# Sus scrofa CKAP5 – Cytoskeleton associated protein 5

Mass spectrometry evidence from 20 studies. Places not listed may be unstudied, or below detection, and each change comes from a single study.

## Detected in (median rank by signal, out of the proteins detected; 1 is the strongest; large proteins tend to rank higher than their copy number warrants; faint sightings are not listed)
- anterior pituitary cells  #480 of 6400 (1 study)
- caudate nucleus  #540 of 5100 (1 study)
- cerebral cortex  #590 of 4600 (1 study)
- pituitary gland  #800 of 6400 (1 study)
- skeletal muscle  #640 of 3000 (1 study)
- endometrium  #1200 of 5100 (1 study)
- pancreatic ductal organoids  #1700 of 8300 (1 study)
- left atrium  #1400 of 5200 (1 study)
- right atrium  #1400 of 5200 (1 study)
- right ventricle  #1500 of 5000 (1 study)
- peripheral blood mononuclear cells  #1100 of 2800 (1 study)
- left ventricle  #1600 of 5000 (1 study)
- oocytes  #1000 of 1700 (1 study)
- lung  #2000 of 6100 (1 study)
- stomach pylorus  #1400 of 3000 (1 study)
- granulosa cells  #1600 of 3100 (1 study)
- breast  #1300 of 2200 (1 study)
- IPEC-J2 cells (Sus scrofa with Salmonella enterica)  #1400 of 2100 (1 study)
- stomach fundus  #1600 of 2400 (1 study)
- pancreas  #2700 of 6500 (2 studies, 2300 to 3100)
- jejunum  #2000 of 3500 (1 study)
- duodenum  #2000 of 3500 (1 study)
- proximal colon  #2200 of 3500 (1 study)
- liver  #2800 of 5600 (1 study)
- lung lower lobe  #2100 of 3200 (1 study)
- longissimus dorsi muscle  #2900 of 5100 (1 study)
- lung  #3000 of 4600 (1 study)